## Ddit3, DNA damage-inducible transcript 3 protein in Mus musculus

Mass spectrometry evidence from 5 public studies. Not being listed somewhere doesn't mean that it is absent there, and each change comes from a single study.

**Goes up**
* TLR9 ligand added vs none, in wild-type B cells stimulated with anti-IgM and anti-CD40 [splenic CD23+ B cells from mice, purified and stimulated in vitro]: 4.7x (n=4)
* TLR9 ligand added vs none, in Rock1 knockout B cells stimulated with anti-IgM and anti-CD40 [splenic CD23+ B cells from mice, purified and stimulated in vitro]: 6.1x (n=4)
* cyclopiazonic acid (36 h) vs untreated [cranial motor neurons induced from mouse embryonic stem cells]: 2.5x (n=2)
* Psmb7 knockout vs ROSA control knockout, untreated [RAW264.7-Dox-Cas9 mouse macrophage cells with Cas9 induced by doxycycline]: 4.5x (n=3)
* Psmb7 knockout vs ROSA control knockout, both stimulated with LPS [RAW264.7-Dox-Cas9 mouse macrophage cells with Cas9 induced by doxycycline]: 8.4x (n=3)

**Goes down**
* 450 mOsm/l medium vs 350 mOsm/l control, both at 37 °C [quiescent primary lung fibroblasts from mice, grown to confluence in culture]: 4.9x (n=2)

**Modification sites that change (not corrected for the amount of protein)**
* S78 phosphorylation (D3YX14): 450 mOsm/l medium vs 350 mOsm/l control, both at 37 °C [quiescent primary lung fibroblasts from mice, grown to confluence in culture]: 2.3x lower (n=2)
* S78 phosphorylation (D3YX14): 32 °C vs 37 °C, both in 350 mOsm/l medium [quiescent primary lung fibroblasts from mice, grown to confluence in culture]: 1.5x higher (n=2)
* S81 phosphorylation (P35639): ruxolitinib and EPO vs EPO alone, wild-type JAK2 [mouse Ba/F3 pro-B cells expressing JAK2]: quantified only in WT EPO (n=4)
* S81 phosphorylation (D3YX14): 450 mOsm/l medium vs 350 mOsm/l control, both at 37 °C [quiescent primary lung fibroblasts from mice, grown to confluence in culture]: 2.2x lower (n=2)
* S81 phosphorylation (D3YX14): 32 °C vs 37 °C, both in 350 mOsm/l medium [quiescent primary lung fibroblasts from mice, grown to confluence in culture]: 1.6x higher (n=2)
* S84 phosphorylation (D3YX14): 450 mOsm/l medium vs 350 mOsm/l control, both at 37 °C [quiescent primary lung fibroblasts from mice, grown to confluence in culture]: 4x lower (n=2)